Rpl37a – Large ribosomal subunit protein eL43 in Mus musculus (entries 1 to 218 of 436)

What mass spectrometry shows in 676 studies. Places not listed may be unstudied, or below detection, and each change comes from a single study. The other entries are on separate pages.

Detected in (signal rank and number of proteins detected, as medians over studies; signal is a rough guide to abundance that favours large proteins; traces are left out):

- IMG microglial cells	no. 150 of 7700 (2 studies, 110 to 190)
- small cell lung cancer cells	no. 160 of 5700 (1 study)
- pancreatic cancer organoids	no. 160 of 5100 (1 study)
- Paneth cells (Mus musculus with Salmonella enterica)	no. 150 of 4600 (1 study)
- Paneth cells	no. 170 of 4600 (1 study)
- intestinal crypts	no. 160 of 4100 (1 study)
- tenocytes	no. 200 of 6200 (1 study)
- Hepa 1-6 cells	no. 180 of 4500 (1 study)
- pluripotent stem cells	no. 230 of 7000 (1 study)
- immortalized bone marrow-derived macrophages	no. 200 of 4400 (5 studies, 180 to 1000)
- J774A.1 cells	no. 180 of 3200 (2 studies, 97 to 260)
- cultured microglia	no. 280 of 7000 (1 study)
- cancer-associated fibroblasts	no. 260 of 5500 (1 study)
- bone marrow inflammatory monocytes	no. 300 of 6700 (1 study)
- anterior presomitic mesoderm	no. 340 of 7500 (1 study)
- posterior presomitic mesoderm	no. 340 of 7400 (1 study)
- primary myoblasts	no. 280 of 5000 (2 studies, 220 to 340)
- MEF cells	no. 290 of 5100 (1 study)
- blood progenitor cells	no. 370 of 8300 (1 study)
- pancreas	no. 340 of 7000 (3 studies, 230 to 430)
- GT1-7 cells	no. 260 of 3700 (1 study)
- somites	no. 380 of 7500 (1 study)
- CD8+ T cells	no. 350 of 6600 (15 studies, middle half 240 to 810)
- Pfa1 cells	no. 300 of 4100 (1 study)
- BV-2 cells	no. 380 of 6000 (5 studies, 130 to 860)
- Pfa1 embryonic fibroblasts	no. 220 of 1900 (1 study)
- peritoneal macrophages	no. 430 of 6800 (1 study)
- neural progenitor cells	no. 370 of 4600 (2 studies, 270 to 470)
- head	no. 420 of 5800 (1 study)
- gastruloids	no. 400 of 5000 (1 study)
- paw skin	no. 480 of 6900 (2 studies, 340 to 610)
- mIMCD-3 cells	no. 410 of 5100 (2 studies, 350 to 470)
- CD4+ T cells	no. 500 of 6600 (8 studies, middle half 310 to 890)
- liver-recruited macrophages	no. 420 of 4600 (1 study)
- embryonic stem cells	no. 440 of 4900 (26 studies, middle half 310 to 840)
- calvarial osteoblasts	no. 450 of 4800 (1 study)
- thymus	no. 590 of 7800 (3 studies, 520 to 1300)
- small intestine	no. 560 of 6900 (1 study)
- J774A.1 cells (Mus musculus with Mycobacterium smegmatis)	no. 140 of 430 (1 study)
- embryonic fibroblasts	no. 480 of 4800 (26 studies, middle half 340 to 940)
- C2C12 cells	no. 580 of 6100 (2 studies, 480 to 680)
- CLU177 cells	no. 480 of 4100 (1 study)
- preCFU-E bone marrow progenitors	no. 500 of 4400 (1 study)
- lineage-negative bone marrow cells	no. 480 of 4000 (1 study)
- primary neurons	no. 740 of 9200 (1 study)
- RIL-175 cells	no. 340 of 1900 (1 study)
- round spermatids	no. 600 of 6100 (2 studies, 490 to 710)
- lens	no. 440 of 3100 (2 studies, 410 to 460)
- intestinal epithelial cells	no. 680 of 7300 (1 study)
- RAW264.7 cells	no. 570 of 5100 (4 studies, 430 to 750)
- γδT17 cells	no. 620 of 6100 (1 study)
- natural killer cells	no. 550 of 4600 (2 studies, 330 to 760)
- hematopoietic progenitor cells	no. 670 of 6600 (1 study)
- Hoxb8-derived macrophages	no. 600 of 5100 (2 studies, 510 to 680)
- kidney medullary cells	no. 550 of 4200 (1 study)
- prostate	no. 470 of 3100 (2 studies, 420 to 520)
- neural stem cells	no. 540 of 4000 (3 studies, 220 to 750)
- MutuDC cells	no. 690 of 6400 (1 study)
- hematopoietic stem cells	no. 610 of 4900 (2 studies, 490 to 730)
- cardiac outflow tract	no. 690 of 6200 (1 study)
- stomach	no. 760 of 7700 (3 studies, 700 to 3300)
- dorsal root ganglion	no. 780 of 7900 (3 studies, 220 to 3200)
- RAW264.7 cells (Mus musculus with Streptococcus suis)	no. 470 of 2800 (1 study)
- CGR8 cells	no. 690 of 6000 (1 study)
- AML12 cells	no. 570 of 4100 (3 studies, 510 to 900)
- naive CD8+ T cells	no. 640 of 4700 (2 studies, 590 to 680)
- leukemia stem cells	no. 740 of 6100 (2 studies, 280 to 1200)
- ileum (Mus musculus with Schistosoma mansoni)	no. 310 of 1100 (1 study)
- spleen	no. 800 of 7000 (10 studies, middle half 600 to 910)
- cytotoxic T cells	no. 780 of 6600 (5 studies, 420 to 1100)
- thoracic aorta	no. 860 of 7900 (1 study)
- preMegE bone marrow progenitors	no. 630 of 4200 (1 study)
- preosteoclasts	no. 730 of 5600 (1 study)
- lymph node T cells	no. 820 of 7000 (1 study)
- reprogrammed hepatocytes	no. 610 of 3800 (1 study)
- activated B cells	no. 880 of 7800 (2 studies, 690 to 1100)
- Hoxb8-FL cells	no. 510 of 2600 (1 study)
- muscle-tendon junction	no. 590 of 3400 (1 study)
- skin	no. 510 of 2600 (3 studies, 420 to 1600)
- TtT/GF cells	no. 450 of 2000 (1 study)
- marginal zone B cells	no. 720 of 4900 (1 study)
- splenic marginal zone B cells	no. 720 of 4900 (1 study)
- T cells	no. 810 of 6100 (3 studies, 240 to 820)
- cardiomyocytes	no. 790 of 5800 (2 studies, 760 to 830)
- Y1 cells	no. 610 of 3400 (1 study)
- intestine	no. 920 of 7600 (3 studies, 820 to 2000)
- MPC3 cells	no. 530 of 2500 (1 study)
- hepatoma cells	no. 990 of 8600 (1 study)
- BMA3.1A7 cells	no. 800 of 5500 (1 study)
- retinal progenitor cells	no. 760 of 4700 (1 study)
- cortical projection neurons	no. 420 of 1400 (1 study)
- cecum	no. 730 of 4200 (1 study)
- tendon	no. 680 of 3600 (1 study)
- LLC cells	no. 840 of 5500 (1 study)
- oocytes	no. 620 of 2800 (4 studies, 390 to 1600)
- B16 cells	no. 870 of 5600 (1 study)
- neuroblastoma tumor	no. 1100 of 8200 (2 studies, 240 to 1900)
- spinal cord macrophages	no. 1100 of 8400 (1 study)
- muscle satellite cells	no. 610 of 2700 (1 study)
- gastric epithelial cells	no. 790 of 4400 (1 study)
- mammary tumor cells	no. 620 of 2800 (2 studies, 420 to 830)
- cecal submucosal edema	no. 540 of 2100 (1 study)
- LM3 cells	no. 920 of 5800 (1 study)
- colon (Mus musculus with Citrobacter rodentium)	no. 850 of 4700 (1 study)
- macrophages	no. 920 of 5500 (2 studies, 270 to 1600)
- pre-B cells	no. 690 of 3100 (1 study)
- activated splenocytes	no. 890 of 5000 (1 study)
- brain endothelial cells	no. 820 of 4300 (5 studies, 430 to 4700)
- spinal cord stem cell cultures	no. 880 of 4900 (1 study)
- skin fibroblasts	no. 930 of 5400 (1 study)
- splenic red pulp macrophages	no. 1000 of 6400 (1 study)
- spermatogonia	no. 1000 of 5900 (2 studies, 880 to 1100)
- jejunum	no. 960 of 5400 (3 studies, 940 to 1300)
- ileum	no. 790 of 3600 (2 studies, 360 to 1200)
- kidney glomerulus	no. 1200 of 8800 (1 study)
- hippocampal neurons	no. 1200 of 8000 (1 study)
- N9 microglia	no. 1000 of 6300 (1 study)
- T-cell blasts	no. 850 of 4100 (1 study)
- submandibular gland	no. 830 of 3900 (1 study)
- embryo	no. 990 of 5400 (2 studies, 270 to 1700)
- Th17 cells	no. 930 of 4600 (2 studies, 570 to 1300)
- neocortex	no. 990 of 5100 (1 study)
- ovary	no. 1200 of 6900 (2 studies, 1100 to 1200)
- bone marrow	no. 930 of 4400 (4 studies, 330 to 2300)
- spinal cord neural stem cells	no. 1000 of 5400 (1 study)
- Neuro-2a cells	no. 1000 of 5200 (4 studies, 480 to 1900)
- cerebellum	no. 1100 of 6000 (7 studies, 300 to 2700)
- C2C12 myoblasts	no. 600 of 1700 (1 study)
- blastocyst	no. 960 of 4200 (5 studies, 430 to 1200)
- LSK hematopoietic stem and progenitor cells	no. 580 of 1500 (1 study)
- fibroblasts	no. 1200 of 6400 (2 studies, 940 to 1400)
- osteoclasts	no. 870 of 3400 (1 study)
- lung adenocarcinoma cells	no. 1100 of 5500 (1 study)
- colon	no. 910 of 3700 (10 studies, middle half 740 to 1300)
- NSC-34 cells	no. 1200 of 6300 (1 study)
- olfactory bulb	no. 1100 of 5200 (2 studies, 770 to 1400)
- Ba/F3 cells	no. 1100 of 4900 (3 studies, 800 to 1700)
- B cells	no. 1200 of 6000 (3 studies, 750 to 4100)
- heart left ventricle	no. 1100 of 4600 (4 studies, 700 to 3500)
- reticulocytes	no. 700 of 2000 (1 study)
- testis	no. 1300 of 7200 (5 studies, 530 to 2000)
- CT26 cells	no. 720 of 2100 (1 study)
- lung tumor-derived cells	no. 670 of 1800 (1 study)
- Purkinje cells	no. 810 of 2600 (1 study)
- small intestine epithelium	no. 1000 of 4200 (2 studies, 1000 to 1100)
- liver	no. 1100 of 5100 (75 studies, middle half 720 to 1500)
- lung	no. 1200 of 5700 (17 studies, middle half 1100 to 2300)
- skeletal muscle fibers	no. 660 of 1700 (2 studies, 380 to 930)
- hypothalamus	no. 1300 of 6000 (5 studies, 1100 to 4800)
- bone marrow-derived macrophages	no. 1200 of 5600 (10 studies, middle half 790 to 2000)
- splenic CD4+ T cells	no. 680 of 1700 (1 study)
- glomerulus	no. 1100 of 4100 (4 studies, 340 to 1500)
- bEnd.3 cells	no. 1200 of 5300 (2 studies, 1000 to 1400)
- pericytes	no. 1200 of 5000 (1 study)
- cortical neurons	no. 1200 of 5200 (8 studies, middle half 640 to 1600)
- glomerular endothelial cells	no. 1100 of 4000 (1 study)
- cortical GFP-negative cells	no. 1100 of 3900 (2 studies, 850 to 1300)
- spleen B cells	no. 1300 of 5900 (2 studies, 650 to 2000)
- cortical astrocytes	no. 1400 of 6500 (1 study)
- colon epithelial cells	no. 1200 of 4700 (5 studies, 770 to 2400)
- mesangial cells	no. 1000 of 3500 (1 study)
- sublingual gland	no. 1100 of 3900 (1 study)
- right atrium	no. 1300 of 5500 (2 studies, 790 to 1800)
- left atrium	no. 1300 of 5300 (2 studies, 790 to 1800)
- muscle stem cells	no. 1400 of 5900 (2 studies, 550 to 2200)
- extensor digitorum longus muscle	no. 1000 of 3400 (2 studies, 900 to 1200)
- iKras PDAC cells	no. 1300 of 5100 (1 study)
- B16-F10 cells	no. 1600 of 7400 (1 study)
- kidney	no. 1300 of 5100 (23 studies, middle half 1100 to 1500)
- hepatocytes	no. 1500 of 6600 (3 studies, 1500 to 1900)
- bone marrow pro/pre-B cells	no. 1200 of 4200 (1 study)
- left ventricle	no. 1300 of 4900 (3 studies, 870 to 1600)
- right ventricle	no. 1300 of 4900 (2 studies)
- pancreatic islets	no. 1400 of 5700 (6 studies, 550 to 3100)
- AML cells	no. 1400 of 5600 (1 study)
- pancreatic cancer cells	no. 1600 of 7100 (1 study)
- induced regulatory T cells	no. 1200 of 3800 (1 study)
- pancreatic epithelial cells	no. 1400 of 5400 (1 study)
- skeletal muscle	no. 1100 of 3300 (11 studies, middle half 820 to 1500)
- 3T3-L1 adipocytes	no. 1000 of 3000 (1 study)
- distal colon	no. 1500 of 6000 (1 study)
- NIH-3T3 cells	no. 1300 of 4300 (9 studies, middle half 560 to 1600)
- heart	no. 1200 of 3600 (23 studies, middle half 990 to 1700)
- microglia	no. 1500 of 6000 (9 studies, middle half 770 to 1900)
- cortical thymic epithelial cells	no. 1100 of 2900 (1 study)
- colonic mucus	no. 780 of 1500 (1 study)
- proximal colon	no. 1600 of 5900 (1 study)
- forepaw	no. 880 of 1800 (1 study)
- quadriceps muscle	no. 1200 of 3100 (3 studies, 1000 to 2400)
- bone marrow monocytes	no. 1300 of 4100 (1 study)
- cortical neurons (Mus musculus with West Nile virus)	no. 1500 of 4800 (1 study)
- cortico-hippocampal neurons	no. 1300 of 3800 (1 study)
- immortalized macrophages	no. 1200 of 3400 (2 studies, 340 to 2200)
- retina	no. 1500 of 4800 (9 studies, middle half 1100 to 2100)
- Th2 cells	no. 1800 of 7200 (2 studies, 680 to 3000)
- mast cells	no. 1700 of 6600 (1 study)
- intestinal organoids	no. 1500 of 4600 (3 studies, 380 to 1800)
- peritoneal exudate cells	no. 1500 of 4700 (1 study)
- C2C12 myotubes	no. 1300 of 3800 (3 studies, 930 to 2000)
- flexor digitorum brevis muscle	no. 900 of 1700 (1 study)
- alveolar type 2 cells	no. 1400 of 3700 (1 study)
- kidney cortex	no. 950 of 1800 (1 study)
- pulmonary artery smooth muscle cells	no. 1100 of 2200 (1 study)
- ML-1 cells	no. 1900 of 7000 (1 study)
- metaphase II oocytes	no. 940 of 1600 (1 study)
- Hoxb8 progenitor cells	no. 1600 of 4800 (1 study)
- morula	no. 1400 of 3500 (2 studies, 520 to 2200)
- E0771 cells	no. 1800 of 6000 (1 study)
- brown adipose tissue	no. 1700 of 5300 (6 studies, 660 to 3800)
- neural retina	no. 1900 of 6200 (2 studies, 1400 to 2300)
- lens fiber cells	no. 1100 of 2300 (1 study)
- motor cortex	no. 1100 of 2100 (1 study)
- spermatocytes	no. 2000 of 7000 (1 study)
- cortical cultures (Mus musculus with Human alphaherpesvirus 1)	no. 1600 of 4100 (1 study)
- fetal liver HSPCs	no. 1500 of 3800 (1 study)
- aorta	no. 1700 of 4800 (1 study)
- cochlea	no. 960 of 1500 (1 study)
- NCU10K cells	no. 1500 of 3600 (1 study)